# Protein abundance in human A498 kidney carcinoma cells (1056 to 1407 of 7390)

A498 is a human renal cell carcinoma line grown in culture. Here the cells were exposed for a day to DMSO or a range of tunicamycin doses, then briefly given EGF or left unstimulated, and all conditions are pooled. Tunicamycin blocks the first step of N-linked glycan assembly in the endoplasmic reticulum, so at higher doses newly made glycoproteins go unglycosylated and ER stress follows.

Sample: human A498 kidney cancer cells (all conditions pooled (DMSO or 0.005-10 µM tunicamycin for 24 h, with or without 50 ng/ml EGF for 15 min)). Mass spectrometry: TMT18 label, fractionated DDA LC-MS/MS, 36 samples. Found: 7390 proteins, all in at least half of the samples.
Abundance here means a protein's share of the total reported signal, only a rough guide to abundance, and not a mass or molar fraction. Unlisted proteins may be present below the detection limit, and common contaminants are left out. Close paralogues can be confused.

CAPZA2: 230 ppm; DDOST: 230 ppm; PHLDB1: 220 ppm; AGRN: 220 ppm; P3H2: 220 ppm; ARHGEF2: 220 ppm; MAPRE1: 220 ppm; MAP2K2: 220 ppm; BAZ1B: 220 ppm; GAPVD1: 220 ppm; MYO1E: 220 ppm; NOP56: 220 ppm; CNBP: 220 ppm; RRP12: 220 ppm; BCLAF1: 220 ppm; HDGFL2: 220 ppm; APMAP: 220 ppm; PSMD5: 220 ppm; ATXN10: 220 ppm; SUGT1: 220 ppm.
MAPK1: 220 ppm; VPS26A: 220 ppm; DOCK5: 220 ppm; PDE5A: 220 ppm; CHCHD3: 220 ppm; RPL19: 220 ppm; LAMA5: 220 ppm; SLC25A6: 220 ppm; GSTM1: 220 ppm; PCM1: 220 ppm; EIF5: 220 ppm; SH3KBP1: 220 ppm; EIF4A3: 220 ppm; EIF3F: 220 ppm; H1-2: 220 ppm; AK1: 220 ppm; H2AX: 220 ppm; MGLL: 220 ppm; FHL1: 220 ppm; ARHGAP29: 220 ppm.
SHTN1: 220 ppm; DHRS7: 220 ppm; DNAJC8: 220 ppm; ASL: 220 ppm; BAIAP2: 220 ppm; HSD17B12: 220 ppm; COX5A: 220 ppm; CCAR1: 220 ppm; PDZK1/PDZK1P1: 220 ppm; PPP1R13L: 220 ppm; NOC2L: 220 ppm; COPS4: 220 ppm; PMPCA: 220 ppm; GDI1: 220 ppm; PLXND1: 220 ppm; MYO6: 210 ppm; EPS15: 210 ppm; SNX2: 210 ppm; PARN: 210 ppm; THUMPD1: 210 ppm.
CUL4A: 210 ppm; TRIOBP: 210 ppm; UFD1: 210 ppm; PPP5C: 210 ppm; ADD1: 210 ppm; AFDN: 210 ppm; ALYREF: 210 ppm; STOM: 210 ppm; SUCLG1: 210 ppm; PNPT1: 210 ppm; NAP1L1: 210 ppm; RPL26: 210 ppm; RCC2: 210 ppm; STRN: 210 ppm; GNAI2: 210 ppm; PLIN2: 210 ppm; FARSB: 210 ppm; GCLM: 210 ppm; SP100: 210 ppm; PIK3C2A: 210 ppm.
COPE: 210 ppm; UBE3C: 210 ppm; CDC5L: 210 ppm; SLC25A13: 210 ppm; RPL21: 210 ppm; STUB1: 210 ppm; PCYOX1: 210 ppm; NRDC: 210 ppm; ELAC2: 210 ppm; ATP5PD: 210 ppm; AQR: 210 ppm; STOML2: 210 ppm; VCPIP1: 210 ppm; HTT: 210 ppm; CDK5RAP3: 210 ppm; FAH: 210 ppm; ILK: 210 ppm; SNRPD2: 210 ppm; CMPK1: 210 ppm; SEC23IP: 210 ppm.
API5: 210 ppm; CUL2: 210 ppm; ARFGAP1: 210 ppm; NUDT5: 210 ppm; PSMD14: 210 ppm; TUBA1B: 210 ppm; DOCK10: 210 ppm; HSD17B4: 210 ppm; KYNU: 210 ppm; U2AF1: 210 ppm; PPFIBP1: 210 ppm; RPS15A: 210 ppm; MELTF: 210 ppm; SRSF6: 210 ppm; PDS5B: 210 ppm; UBE2V1: 210 ppm; ATP5F1C: 200 ppm; SUCLA2: 200 ppm; CCDC6: 200 ppm; H6PD: 200 ppm.
ABLIM1: 200 ppm; SRPRA: 200 ppm; GET3: 200 ppm; OGA: 200 ppm; FECH: 200 ppm; DLG5: 200 ppm; SLC1A5: 200 ppm; RIC8A: 200 ppm; DNAJA2: 200 ppm; RAE1: 200 ppm; ARHGAP17: 200 ppm; SF1: 200 ppm; ALDH9A1: 200 ppm; TFG: 200 ppm; STAT6: 200 ppm; SSBP1: 200 ppm; SCFD1: 200 ppm; TMEM214: 200 ppm; ATP5PO: 200 ppm; ASCC3: 200 ppm.
DRG1: 200 ppm; CDV3: 200 ppm; GOPC: 200 ppm; PTPA: 200 ppm; PYCR2: 200 ppm; ARHGEF7: 200 ppm; ANO6: 200 ppm; USP47: 200 ppm; SUPT5H: 200 ppm; ARF5: 200 ppm; UQCRB: 200 ppm; PGM2: 200 ppm; MYO9B: 200 ppm; ZNF638: 200 ppm; HSD17B10: 200 ppm; ITGB3: 200 ppm; WDR43: 200 ppm; ZRANB2: 200 ppm; FEN1: 200 ppm; GOLGA5: 200 ppm.
NUTF2: 200 ppm; NOP2: 200 ppm; THOP1: 200 ppm; CUX1: 200 ppm; SPTLC1: 200 ppm; UBE2I: 200 ppm; PFN2: 200 ppm; GALNT7: 200 ppm; NIPSNAP1: 200 ppm; FTSJ3: 200 ppm; SERPINB6: 200 ppm; NUFIP2: 200 ppm; ACOT9: 200 ppm; TYMP: 200 ppm; TM9SF3: 200 ppm; SELENBP1: 200 ppm; TM9SF2: 200 ppm; HNRNPH3: 200 ppm; OPTN: 190 ppm; PGRMC2: 190 ppm.
DSG2: 190 ppm; AAK1: 190 ppm; TSN: 190 ppm; DLST: 190 ppm; RAB5C: 190 ppm; TUBB2A/TUBB2B: 190 ppm; TNPO3: 190 ppm; VBP1: 190 ppm; TRIP11: 190 ppm; SNRPB/SNRPN: 190 ppm; GAA: 190 ppm; TBL3: 190 ppm; RPN2: 190 ppm; PPP1CA: 190 ppm; DNPEP: 190 ppm; RIPOR1: 190 ppm; DYNC1LI1: 190 ppm; RBM12B: 190 ppm; INF2: 190 ppm; SACS: 190 ppm.
TOR1AIP1: 190 ppm; PSMD4: 190 ppm; NUP160: 190 ppm; CORO7: 190 ppm; PPP3CA: 190 ppm; RPS20: 190 ppm; PPIF: 190 ppm; CLIP2: 190 ppm; ADSS2: 190 ppm; RBBP4: 190 ppm; CPOX: 190 ppm; HADH: 190 ppm; IMPDH1: 190 ppm; MAGED2: 190 ppm; CA2: 190 ppm; CSNK1A1: 190 ppm; UQCRFS1/UQCRFS1P1: 190 ppm; CIAPIN1: 190 ppm; MIF: 190 ppm; UBQLN1: 190 ppm.
RRP1B: 190 ppm; BTF3: 190 ppm; AK4: 190 ppm; PBXIP1: 190 ppm; TWF1: 190 ppm; PCYT1A: 190 ppm; SPR: 190 ppm; HTATIP2: 190 ppm; ELP1: 190 ppm; PSMD7: 190 ppm; ERLIN2: 190 ppm; TUBB6: 190 ppm; DARS2: 190 ppm; NPC2: 190 ppm; NDUFV3: 190 ppm; NUP54: 190 ppm; UAP1: 190 ppm; VPS29: 190 ppm; OSBPL3: 190 ppm; SLC2A1: 190 ppm.
SYAP1: 190 ppm; APEH: 190 ppm; PLCG1: 190 ppm; SNCG: 180 ppm; GRB2: 180 ppm; CYB5R1: 180 ppm; XPOT: 180 ppm; TFRC: 180 ppm; SH3BGRL3: 180 ppm; PSMB2: 180 ppm; CAMK2D: 180 ppm; SRSF2: 180 ppm; SRPRB: 180 ppm; OCIAD2: 180 ppm; PLEKHA5: 180 ppm; BANF1: 180 ppm; ARHGAP35: 180 ppm; SCP2: 180 ppm; SCARB2: 180 ppm; NIPBL: 180 ppm.
GFM1: 180 ppm; ARHGEF10: 180 ppm; ATP1B1: 180 ppm; POLR1A: 180 ppm; AP1B1: 180 ppm; PHKB: 180 ppm; RAB11FIP1: 180 ppm; USP39: 180 ppm; RAB6A: 180 ppm; TBRG4: 180 ppm; LGALS3: 180 ppm; ANP32B: 180 ppm; KANK1: 180 ppm; NAT10: 180 ppm; DPP9: 180 ppm; NDUFV1: 180 ppm; ABCD3: 180 ppm; EMC1: 180 ppm; SDF4: 180 ppm; DDX27: 180 ppm.
ABCC4: 180 ppm; MESD: 180 ppm; PSMB1: 180 ppm; PICALM: 180 ppm; NIT2: 180 ppm; IFI35: 180 ppm; BOP1: 180 ppm; FTO: 180 ppm; ATP6V1C1: 180 ppm; NUB1: 180 ppm; APRT: 180 ppm; AIMP2: 180 ppm; ABCC1: 180 ppm; STIM1: 180 ppm; SART1: 180 ppm; MFF: 180 ppm; RAP1GDS1: 180 ppm; ALDOC: 180 ppm; NCAPH: 180 ppm; PPID: 180 ppm.
DNAJB11: 180 ppm; BUB3: 180 ppm; RAD21: 180 ppm; YWHAH: 180 ppm; XPO7: 180 ppm; UMPS: 180 ppm; COPS3: 180 ppm; PDIA5: 170 ppm; GCLC: 170 ppm; SRSF7: 170 ppm; PMPCB: 170 ppm; PPP2R2A: 170 ppm; DHCR24: 170 ppm; ABCB1: 170 ppm; KIF2A: 170 ppm; RNF40: 170 ppm; CHD3: 170 ppm; ZFYVE16: 170 ppm; HERC4: 170 ppm; SORD: 170 ppm.
SLC25A11: 170 ppm; PDHA1: 170 ppm; TECR: 170 ppm; GSDME: 170 ppm; SEC61A1: 170 ppm; CPA4: 170 ppm; HMGB2: 170 ppm; CTR9: 170 ppm; JPT2: 170 ppm; RABEP1: 170 ppm; RBBP6: 170 ppm; SF3A2: 170 ppm; ERBIN: 170 ppm; LRRC47: 170 ppm; OPLAH: 170 ppm; SRP54: 170 ppm; SPARC: 170 ppm; NCAM1: 170 ppm; SUN2: 170 ppm; SEPTIN10: 170 ppm.
MTA2: 170 ppm; ATRX: 170 ppm; ANKHD1: 170 ppm; CSTB: 170 ppm; RSU1: 170 ppm; NUDCD1: 170 ppm; CAVIN3: 170 ppm; RBM39: 170 ppm; LMCD1: 170 ppm; HOOK3: 170 ppm; WDR44: 170 ppm; THOC2: 170 ppm.